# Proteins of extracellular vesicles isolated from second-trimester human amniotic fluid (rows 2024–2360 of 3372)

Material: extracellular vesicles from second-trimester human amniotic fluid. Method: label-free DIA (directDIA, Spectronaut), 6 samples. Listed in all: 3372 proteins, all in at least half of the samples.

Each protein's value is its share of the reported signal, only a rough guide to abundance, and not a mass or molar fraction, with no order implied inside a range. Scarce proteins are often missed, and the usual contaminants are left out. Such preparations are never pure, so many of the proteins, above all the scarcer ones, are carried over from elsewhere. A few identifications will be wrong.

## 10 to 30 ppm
gene	description	annotated_in
A4GALT	Lactosylceramide 4-alpha-galactosyltransferase	Golgi
AAMDC	Mth938 domain-containing protein	cytoplasm
ABCA13	ATP-binding cassette sub-family A member 13	cytoplasmic vesicle membrane
ABCF1	ATP-binding cassette sub-family F member 1	cytoplasm and nucleus
ABCF3	ATP-binding cassette sub-family F member 3	
ACYP1	Acylphosphatase-1	
ADCY3	Adenylate cyclase type 3	cell membrane and cytoplasm
AFM	Afamin	secreted
AGFG1	Arf-GAP domain and FG repeat-containing protein 1	nucleus and cytoplasmic vesicle
AGO2	Protein argonaute-2	cytoplasm and p-body
ALAD	Delta-aminolevulinic acid dehydratase	cytoplasm and cytosol
ALDH3A2	Aldehyde dehydrogenase family 3 member A2	microsome membrane and endoplasmic reticulum
AMDHD2	N-acetylglucosamine-6-phosphate deacetylase	
ANKFY1	Rabankyrin-5	cytoplasm and endosome membrane
ANTXR1	Anthrax toxin receptor 1	cell membrane and cell projection
AP1S1	AP-1 complex subunit sigma-1A	Golgi and cytoplasmic vesicle membrane
AP3B1	AP-3 complex subunit beta-1	cytoplasmic vesicle and clathrin-coated vesicle membrane
APEX1	DNA repair nuclease/redox regulator APEX1	nucleus and nucleolus
APOBEC3A/APOBEC3B	DNA dC->dU-editing enzyme APOBEC-3A	nucleus and cytoplasm
ARCN1	Coatomer subunit delta	cytoplasm and Golgi
ARHGAP12	Rho GTPase-activating protein 12	
ARHGEF16	Rho guanine nucleotide exchange factor 16	cytoplasm
ARL6	ADP-ribosylation factor-like protein 6	cell projection and cilium membrane
ATP6V0A1	V-type proton ATPase 116 kDa subunit a 1	cytoplasmic vesicle and clathrin-coated vesicle membrane
ATXN10	Ataxin-10	cytoplasm and perinuclear region
B3GNT7	UDP-GlcNAc:betaGal beta-1,3-N-acetylglucosaminyltransferase 7	Golgi
BARGIN/SH3BP1	Bargin	cell membrane and cytoplasm
BBS4	BBSome complex member BBS4	cytoplasm and cytoskeleton
BIN3	Bridging integrator 3	cytoplasm and cytoskeleton
BPHL	Serine hydrolase BPHL	mitochondrion
BRK1	Protein BRICK1	cytoplasm and cytoskeleton
C2CD5	C2 domain-containing protein 5	cytoplasmic vesicle membrane and cytoplasm
CANX	Calnexin	endoplasmic reticulum and mitochondrion
CAST	Calpastatin	
CCDC69	Coiled-coil domain-containing protein 69	cytoplasm and cytoskeleton
CCRL2	C-C chemokine receptor-like 2	cell membrane
CD200	OX-2 membrane glycoprotein	cell membrane
CDC42BPA	Serine/threonine-protein kinase MRCK alpha	cytoplasm and cell projection
CDC42SE2	CDC42 small effector protein 2	cytoplasm and cytoskeleton
CDH2	Cadherin-2	cell membrane and sarcolemma
CDK1	Cyclin-dependent kinase 1	nucleus and cytoplasm
CDK2	Cyclin-dependent kinase 2	cytoplasm and cytoskeleton
CDV3	Protein CDV3 homolog	cytoplasm
CELSR1	Cadherin EGF LAG seven-pass G-type receptor 1	cell membrane
CES2	Cocaine esterase	endoplasmic reticulum
CHST3	Carbohydrate sulfotransferase 3	Golgi
CLUAP1	Clusterin-associated protein 1	cell projection and cilium
COBLL1	Cordon-bleu protein-like 1	
COL3A1	Collagen alpha-1(III) chain	secreted and extracellular space
COPS3	COP9 signalosome complex subunit 3	cytoplasm and nucleus
COPZ1	Coatomer subunit zeta-1	cytoplasm and Golgi
CPB1	Carboxypeptidase B	secreted and zymogen granule lumen
CPQ	Carboxypeptidase Q	endoplasmic reticulum and Golgi
CPXM2	Inactive carboxypeptidase-like protein X2	secreted
CRLF1	Cytokine receptor-like factor 1	secreted
CRNN	Cornulin	cytoplasm
CSNK1G2	Casein kinase I isoform gamma-2	cytoplasm and cell cortex
CTHRC1	Collagen triple helix repeat-containing protein 1	secreted and extracellular space
CTSL	Procathepsin L	lysosome and apical cell membrane
CUL5	Cullin-5	nucleus
CXCL14	C-X-C motif chemokine 14	secreted
CYFIP2	Cytoplasmic FMR1-interacting protein 2	cytoplasm and nucleus
CYRIA	CYFIP-related Rac1 interactor A	membrane
CYTH2	Cytohesin-2	cell membrane and cytoplasm
CZIB	CXXC motif containing zinc binding protein	
DCTN2	Dynactin subunit 2	cytoplasm and cytoskeleton
DCXR	L-xylulose reductase	membrane
DDI2	Protein DDI1 homolog 2	cytoplasm and cytosol
DDOST	Dolichyl-diphosphooligosaccharide--protein glycosyltransferase 48 kDa subunit	endoplasmic reticulum
DDX1	ATP-dependent RNA helicase DDX1	nucleus and cytoplasm
DDX6	Probable ATP-dependent RNA helicase DDX6	cytoplasm and p-body
DECR1	2,4-dienoyl-CoA reductase [(3E)-enoyl-CoA-producing], mitochondrial	mitochondrion
DEPTOR	DEP domain-containing mTOR-interacting protein	lysosome
DIAPH2	Protein diaphanous homolog 2	cytoplasm and cytosol
DNAJB6	DnaJ homolog subfamily B member 6	cytoplasm and perinuclear region
DNAJC3	DnaJ homolog subfamily C member 3	endoplasmic reticulum
DNASE1L1	Deoxyribonuclease-1-like 1	endoplasmic reticulum
DRG1	Developmentally-regulated GTP-binding protein 1	nucleus and cytoplasm
DSG3	Desmoglein-3	cell membrane and cell junction
DTX4	E3 ubiquitin-protein ligase DTX4	cytoplasm
DUOX1	Dual oxidase 1	apical cell membrane
DUOXA1	Dual oxidase maturation factor 1	membrane
DYNC1LI1	Cytoplasmic dynein 1 light intermediate chain 1	cytoplasm and chromosome
DYNC2H1	Cytoplasmic dynein 2 heavy chain 1	cytoplasm and cytoskeleton
DYNLRB1	Dynein light chain roadblock-type 1	cytoplasm and cytoskeleton
DYRK2	Dual specificity tyrosine-phosphorylation-regulated kinase 2	cytoplasm and nucleus
EDF1	Endothelial differentiation-related factor 1	cytoplasm and nucleus
EEA1	Early endosome antigen 1	cytoplasm and early endosome membrane
EFNB1	Ephrin-B1	cell membrane and membrane raft
EIF2B1	Translation initiation factor eIF2B subunit alpha	cytoplasm and cytosol
EIF2S3	Eukaryotic translation initiation factor 2 subunit 3	cytoplasm and cytosol
EIF3E	Eukaryotic translation initiation factor 3 subunit E	cytoplasm and nucleus
EIF3H	Eukaryotic translation initiation factor 3 subunit H	cytoplasm
EIF3L	Eukaryotic translation initiation factor 3 subunit L	cytoplasm
ELMO3	Engulfment and cell motility protein 3	cytoplasm
EML4	Echinoderm microtubule-associated protein-like 4	cytoplasm and cytoskeleton
ENOSF1	Mitochondrial enolase superfamily member 1	mitochondrion
ENTPD2	Ectonucleoside triphosphate diphosphohydrolase 2	cell membrane and endoplasmic reticulum
EPB41L4A	Band 4.1-like protein 4A	cytoplasm and cytoskeleton
EPHX1	Epoxide hydrolase 1	microsome membrane and endoplasmic reticulum
EPN2	Epsin-2	cytoplasm and cytoplasmic vesicle
EPRS1	Bifunctional glutamate/proline--tRNA ligase	cytoplasm and cytosol
EPS15L1	Epidermal growth factor receptor substrate 15-like 1	cell membrane and nucleus
ERBB3	Receptor tyrosine-protein kinase erbB-3	cell membrane and secreted
ERLIN2	Erlin-2	endoplasmic reticulum
ESAM	Endothelial cell-selective adhesion molecule	cell junction and adherens junction
EXOC2	Exocyst complex component 2	midbody and midbody ring
EXT2	Exostosin-2	Golgi and endoplasmic reticulum
FADD	FAS-associated death domain protein	cytoplasm
FAHD2A	Oxaloacetate tautomerase FAHD2A, mitochondrial	mitochondrion
FAM234A	Protein FAM234A	membrane
FAM3D	Protein FAM3D	secreted
FAM83F	Protein FAM83F	cell membrane
FBXL20	F-box/LRR-repeat protein 20	cytoplasm
FCHO2	F-BAR domain only protein 2	membrane and clathrin-coated pit
FER1L6	Fer-1-like protein 6	membrane
FIBP	Acidic fibroblast growth factor intracellular-binding protein	nucleus and endomembrane system
FKBP4	Peptidyl-prolyl cis-trans isomerase FKBP4	cytoplasm and cytosol
FLNC	Filamin-C	cytoplasm and membrane
FRMD8	FERM domain-containing protein 8	cytoplasm and cytosol
GAB1	GRB2-associated-binding protein 1	
GALNT12	Polypeptide N-acetylgalactosaminyltransferase 12	Golgi
GALT	Galactose-1-phosphate uridylyltransferase	
GARS1	Glycine--tRNA ligase	cytoplasm and cell projection
GBE1	1,4-alpha-glucan-branching enzyme	
GBP2	Guanylate-binding protein 2	cytoplasmic vesicle membrane and Golgi
GCN1	Stalled ribosome sensor GCN1	cytoplasm
GGH	Gamma-glutamyl hydrolase	secreted and extracellular space
GLRX3	Glutaredoxin-3	cytoplasm and cytosol
GMPPA	Mannose-1-phosphate guanylyltransferase regulatory subunit alpha	cytoplasm
GNAZ	Guanine nucleotide-binding protein G(z) subunit alpha	membrane
GRK5	G protein-coupled receptor kinase 5	cytoplasm and nucleus
GSK3A	Glycogen synthase kinase-3 alpha	
H1-0	Histone H1.0	nucleus and chromosome
HDAC11	Histone deacetylase 11	nucleus
HDHD2	Haloacid dehalogenase-like hydrolase domain-containing protein 2	
HINT1	Adenosine 5'-monophosphoramidase HINT1	cytoplasm and nucleus
HMGB1	High mobility group protein B1	nucleus and chromosome
HNRNPA2B1	Heterogeneous nuclear ribonucleoproteins A2/B1	nucleus and nucleoplasm
HNRNPDL	Heterogeneous nuclear ribonucleoprotein D-like	nucleus and cytoplasm
HS1BP3	HCLS1-binding protein 3	
IDH2	Isocitrate dehydrogenase [NADP], mitochondrial	mitochondrion
IFT122	Intraflagellar transport protein 122 homolog	cell projection and cilium
IFT25	Intraflagellar transport protein 25 homolog	cell projection and cilium
IFT46	Intraflagellar transport protein 46 homolog	cytoplasm and cytoskeleton
IGHV5-51	Immunoglobulin heavy variable 5-51	secreted and cell membrane
ILDR1	Immunoglobulin-like domain-containing receptor 1	cell membrane and cell junction
IMPA1	Inositol monophosphatase 1	cytoplasm
IMPA2	Inositol monophosphatase 2	cytoplasm
INPP5E	Phosphatidylinositol polyphosphate 5-phosphatase type IV	cytoplasm and cytoskeleton
IQSEC2	IQ motif and SEC7 domain-containing protein 2	cytoplasm
IRS2	Insulin receptor substrate 2	cytoplasm and cytosol
ISG15	Ubiquitin-like protein ISG15	cytoplasm and secreted
ITM2B	Integral membrane protein 2B	Golgi and cell membrane
ITM2C	Integral membrane protein 2C	lysosome and cell membrane
ITPK1	Inositol-tetrakisphosphate 1-kinase	
JAK1	Tyrosine-protein kinase JAK1	endomembrane system
KBTBD11	Kelch repeat and BTB domain-containing protein 11	
KIF13B	Kinesin-like protein KIF13B	cytoplasm and cytoskeleton
KIF2A	Kinesin-like protein KIF2A	cytoplasm and cytoskeleton
KIF3A	Kinesin-like protein KIF3A	cytoplasm and cytoskeleton
KPNA3	Importin subunit alpha-4	cytoplasm and nucleus
LACTB2	Endoribonuclease LACTB2	mitochondrion
LDLRAP1	Low density lipoprotein receptor adapter protein 1	cytoplasm
LEP	Leptin	secreted
LGALS1	Galectin-1	secreted and extracellular space
LGMN	Legumain	lysosome
LIMS1	LIM and senescent cell antigen-like-containing domain protein 1	cell junction and focal adhesion
LLGL2	LLGL scribble cell polarity complex component 2	cytoplasm
LPL	Lipoprotein lipase	cell membrane and secreted
LRG1	Leucine-rich alpha-2-glycoprotein	secreted
LRRC1	Leucine-rich repeat-containing protein 1	cytoplasm and membrane
LRSAM1	E3 ubiquitin-protein ligase LRSAM1	cytoplasm
LXN	Latexin	cytoplasm
LYPD3	Ly6/PLAUR domain-containing protein 3	cell membrane
MALRD1	MAM and LDL-receptor class A domain-containing protein 1	cytoplasmic vesicle membrane
MAN2A2	Alpha-mannosidase 2x	Golgi
MAOA	Amine oxidase [flavin-containing] A	mitochondrion
MAP2K4	Dual specificity mitogen-activated protein kinase kinase 4	cytoplasm and nucleus
MAPK14	Mitogen-activated protein kinase 14	cytoplasm and nucleus
MAPKAPK3	MAP kinase-activated protein kinase 3	nucleus and cytoplasm
MAT2A	S-adenosylmethionine synthase isoform type-2	
MDH2	Malate dehydrogenase, mitochondrial	mitochondrion
METAP1	Methionine aminopeptidase 1	cytoplasm
MMEL1	Membrane metallo-endopeptidase-like 1	membrane and secreted
MSRA	Mitochondrial peptide methionine sulfoxide reductase	mitochondrion and cytoplasm
MTMR1	Phosphatidylinositol-3-phosphate phosphatase MTMR1	cell membrane and cytoplasm
MVK	Mevalonate kinase	cytoplasm and peroxisome
NAA25	N-alpha-acetyltransferase 25, NatB auxiliary subunit	cytoplasm
NANS	N-acetylneuraminate-9-phosphate synthase	
NBEAL2	Neurobeachin-like protein 2	endoplasmic reticulum
NECTIN4	Nectin-4	cell membrane and cell junction
NIBAN1	Protein Niban 1	cytoplasm and membrane
NID1	Nidogen-1	secreted and extracellular space
NONO	Non-POU domain-containing octamer-binding protein	nucleus and nucleolus
NPR2	Atrial natriuretic peptide receptor 2	cell membrane
NUDT2	Bis(5'-nucleosyl)-tetraphosphatase [asymmetrical]	
NUMB	Protein numb homolog	cell membrane and endosome membrane
OAS2	2'-5'-oligoadenylate synthase 2	cytoplasm and perinuclear region
OTC	Ornithine transcarbamylase, mitochondrial	mitochondrion
OTUD7B	OTU domain-containing protein 7B	cytoplasm and nucleus
PAK6	Serine/threonine-protein kinase PAK 6	cytoplasm and nucleus
PDAP1	28 kDa heat- and acid-stable phosphoprotein	
PHETA1	Sesquipedalian-1	early endosome and recycling endosome
PIP4K2B	Phosphatidylinositol 5-phosphate 4-kinase type-2 beta	endoplasmic reticulum and cell membrane
PIR	Pirin	nucleus and cytoplasm
PLBD1	Phospholipase B-like 1	lysosome
PNPO	Pyridoxine-5'-phosphate oxidase	
PPIH	Peptidyl-prolyl cis-trans isomerase H	nucleus and cytoplasm
PPME1	Protein phosphatase methylesterase 1	
PPP1R16A	Protein phosphatase 1 regulatory subunit 16A	cell membrane
PPP2R5A	Serine/threonine-protein phosphatase 2A 56 kDa regulatory subunit alpha isoform	cytoplasm and nucleus
PRKAB1	5'-AMP-activated protein kinase subunit beta-1	
PRKD1	Serine/threonine-protein kinase D1	cytoplasm and cell membrane
PRKD2	Serine/threonine-protein kinase D2	cytoplasm and cell membrane
PSMA5	Proteasome subunit alpha type-5	cytoplasm and nucleus
PSMB5	Proteasome subunit beta type-5	cytoplasm and nucleus
PSMC5	26S proteasome regulatory subunit 8	cytoplasm and nucleus
PSMD1	26S proteasome non-ATPase regulatory subunit 1	
PSMD11	26S proteasome non-ATPase regulatory subunit 11	nucleus and cytoplasm
PSMD12	26S proteasome non-ATPase regulatory subunit 12	
PSMD2	26S proteasome non-ATPase regulatory subunit 2	
PTPN11	Tyrosine-protein phosphatase non-receptor type 11	cytoplasm and nucleus
PTPN14	Tyrosine-protein phosphatase non-receptor type 14	cytoplasm and cytoskeleton
PTPN21	Tyrosine-protein phosphatase non-receptor type 21	cytoplasm and cytoskeleton
PTPRD	Receptor-type tyrosine-protein phosphatase delta	membrane
PXN	Paxillin	cytoplasm and cytoskeleton
RAB11FIP3	Rab11 family-interacting protein 3	endosome membrane and recycling endosome membrane
RAB12	Ras-related protein Rab-12	recycling endosome membrane and lysosome
RAB31	Ras-related protein Rab-31	Golgi and early endosome
RAB32	Ras-related protein Rab-32	mitochondrion and cytoplasmic vesicle
RAD23A	UV excision repair protein RAD23 homolog A	nucleus
RALBP1	RalA-binding protein 1	cell membrane and cytoplasm
RALGAPA2	Ral GTPase-activating protein subunit alpha-2	cytoplasm
RBP4	Retinol-binding protein 4	secreted
RDH14	Retinol dehydrogenase 14	
REPS1	RalBP1-associated Eps domain-containing protein 1	membrane and clathrin-coated pit
REPS2	RalBP1-associated Eps domain-containing protein 2	cytoplasm
RFTN1	Raftlin	cell membrane and cytoplasm
RIC8A	Chaperone Ric-8A	cytoplasm and cell cortex
RNASET2	Ribonuclease T2	secreted and lysosome
RO60	RNA-binding protein RO60	cytoplasm
ROR1	Inactive tyrosine-protein kinase transmembrane receptor ROR1	membrane and cell projection
RPL34	Large ribosomal subunit protein eL34	cytoplasm and cytosol
RPL35A	Large ribosomal subunit protein eL33	cytoplasm
RPL9	Large ribosomal subunit protein uL6	cytoplasm
RPN1	Dolichyl-diphosphooligosaccharide--protein glycosyltransferase subunit 1	endoplasmic reticulum and melanosome
RPS24	Small ribosomal subunit protein eS24	cytoplasm and nucleus
SBF1	Myotubularin-related protein 5	cytoplasm and perinuclear region
SCAMP3	Secretory carrier-associated membrane protein 3	membrane
SCFD1	Sec1 family domain-containing protein 1	cytoplasm and endoplasmic reticulum
SCRN1	Secernin-1	cytoplasm
SDC1	Syndecan-1	membrane and secreted
SDSL	Serine dehydratase-like	
SEC24C	Protein transport protein Sec24C	cytoplasmic vesicle and copii-coated vesicle membrane
SEPTIN8	Septin-8	cytoplasm and cytoskeleton
SERPINA5	Plasma serine protease inhibitor	secreted and extracellular space
SFRP1	Secreted frizzled-related protein 1	secreted
SFRP2	Secreted frizzled-related protein 2	secreted
SH3RF1	E3 ubiquitin-protein ligase SH3RF1	cytoplasm and perinuclear region
SHMT1	Serine hydroxymethyltransferase, cytosolic	cytoplasm
SIGIRR	Single Ig IL-1-related receptor	membrane
SKIC3	Superkiller complex protein 3	cytoplasm and nucleus
SKP1	S-phase kinase-associated protein 1	
SLC22A23	Solute carrier family 22 member 23	membrane
SLC30A1	Proton-coupled zinc antiporter SLC30A1	cell membrane and basolateral cell membrane
SLC34A1	Sodium-dependent phosphate transport protein 2A	apical cell membrane and cell membrane
SLC39A10	Zinc transporter ZIP10	cell membrane and apical cell membrane
SLC39A14	Metal cation symporter ZIP14	cell membrane and apical cell membrane
SLC39A2	Zinc transporter ZIP2	cell membrane
SLC39A4	Zinc transporter ZIP4	cell membrane and recycling endosome membrane
SLC6A1	Sodium- and chloride-dependent GABA transporter 1	cell membrane and presynapse
SLC6A6	Sodium- and chloride-dependent taurine transporter	cell membrane
SMAD2	Mothers against decapentaplegic homolog 2	cytoplasm and nucleus
SMPD1	Sphingomyelin phosphodiesterase	lysosome and lipid droplet
SNX30	Sorting nexin-30	early endosome membrane
SOWAHA	Ankyrin repeat domain-containing protein SOWAHA	
SPART	Spartin	cytoplasm and midbody
SPPL2A	Signal peptide peptidase-like 2A	late endosome membrane and lysosome
SPR	Sepiapterin reductase	cytoplasm
SRM	Spermidine synthase	
SRSF1	Serine/arginine-rich splicing factor 1	cytoplasm and nucleus
SRSF7	Serine/arginine-rich splicing factor 7	nucleus and cytoplasm
ST3GAL1	CMP-N-acetylneuraminate-beta-galactosamide-alpha-2,3-sialyltransferase 1	Golgi and secreted
STARD5	StAR-related lipid transfer protein 5	
STK11	Serine/threonine-protein kinase STK11	nucleus and cytoplasm
STK3	Serine/threonine-protein kinase 3	cytoplasm and nucleus
STOML3	Stomatin-like protein 3	cell membrane
STRADA	STE20-related kinase adapter protein alpha	nucleus and cytoplasm
STX19	Syntaxin-19	cell membrane and cytoplasm
STXBP5	Syntaxin-binding protein 5	cytoplasm and cell membrane
SYTL2	Synaptotagmin-like protein 2	
SYTL4	Synaptotagmin-like protein 4	membrane and cell membrane
TFRC	Transferrin receptor protein 1	cell membrane and melanosome
TGFBR3	Transforming growth factor beta receptor type 3	cell membrane and secreted
TIPRL	TIP41-like protein	cytoplasm
TLNRD1	Talin rod domain-containing protein 1	
TMEM231	Transmembrane protein 231	cell projection and cilium membrane
TMEM237	Transmembrane protein 237	membrane and cell projection
TMPRSS11D	Transmembrane protease serine 11D	cell membrane and secreted
TNFSF12/TNFSF13	Tumor necrosis factor ligand superfamily member 12	cell membrane and secreted
TNK1	Non-receptor tyrosine-protein kinase TNK1	cytoplasm and membrane
TNKS1BP1	182 kDa tankyrase-1-binding protein	nucleus and cytoplasm
TP53I3	Quinone oxidoreductase PIG3	
TPT1	Translationally-controlled tumor protein	cytoplasm
TRAF3IP1	TRAF3-interacting protein 1	cytoplasm and cytoskeleton
TRAPPC1	Trafficking protein particle complex subunit 1	Golgi and endoplasmic reticulum
TRIM21	E3 ubiquitin-protein ligase TRIM21	cytoplasm and cytoplasmic vesicle
TSPAN15	Tetraspanin-15	cell membrane and late endosome membrane
TST	Thiosulfate sulfurtransferase	mitochondrion
TTC21B	Tetratricopeptide repeat protein 21B	cytoplasm and cytoskeleton
TTC8	Tetratricopeptide repeat protein 8	cytoplasm and cytoskeleton
TUBA4A	Tubulin alpha-4A chain	cytoplasm and cytoskeleton
TWF2	Twinfilin-2	cytoplasm and cytoskeleton
TYMP	Thymidine phosphorylase	
UAP1L1	UDP-N-acetylhexosamine pyrophosphorylase-like protein 1	
UBA6	Ubiquitin-like modifier-activating enzyme 6	
UNC119B	Protein unc-119 homolog B	cell projection and cilium
UNC45A	Protein unc-45 homolog A	cytoplasm and perinuclear region
USO1	General vesicular transport factor p115	cytoplasm and cytosol
USP9X	Ubiquitin carboxyl-terminal hydrolase 9X	cytoplasm and cytosol
VASN	Vasorin	membrane and secreted
VDAC1	Non-selective voltage-gated ion channel VDAC1	mitochondrion and cell membrane
VPS26B	Vacuolar protein sorting-associated protein 26B	cytoplasm and membrane
VPS33B	Vacuolar protein sorting-associated protein 33B	late endosome membrane and lysosome
VPS37A	Vacuolar protein sorting-associated protein 37A	late endosome membrane and nucleus
VPS53	Vacuolar protein sorting-associated protein 53 homolog	Golgi and endosome membrane
VPS9D1	VPS9 domain-containing protein 1	
VSIG4	V-set and immunoglobulin domain-containing protein 4	membrane
WASHC5	WASH complex subunit 5	cytoplasm and cytosol
WDR13	WD repeat-containing protein 13	nucleus
WNT11	Protein Wnt-11	secreted and extracellular space
WWP1	NEDD4-like E3 ubiquitin-protein ligase WWP1	cytoplasm and cell membrane
XPO1	Exportin-1	cytoplasm and nucleus
ZDHHC1	Palmitoyltransferase	
ZDHHC5	Palmitoyltransferase ZDHHC5	cell membrane and synapse
ZG16B	Pancreatic adenocarcinoma up-regulated factor	secreted and cytoplasm